**Bordetella pertussis Ribonuclease R (rnr) [Q7VTK5]**

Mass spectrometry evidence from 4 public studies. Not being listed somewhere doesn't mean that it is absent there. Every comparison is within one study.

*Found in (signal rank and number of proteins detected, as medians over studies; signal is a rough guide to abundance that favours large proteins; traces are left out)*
  cultured cells  no. 670 of 1500 (3 studies, 380 to 920)

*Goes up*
  Bordetella pertussis Tohama I cultured in Steiner-Scholte medium; hfq deletion vs wild type, both in iron-replete medium: 12× (n=4)
  Bordetella pertussis Tohama I cultured in Steiner-Scholte medium; hfq deletion vs wild type, both in iron-depleted medium: 4.8× (n=4)

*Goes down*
  Bordetella pertussis Tohama I cultured in Steiner-Scholte medium; iron-depleted vs iron-replete medium, hfq mutant: 1.6× (n=4)
  Bordetella pertussis Tohama I bacterial cells grown in Stainer-Scholte medium; JN1 rplN 5'-UTR mutant vs wild type: 2× (n=3)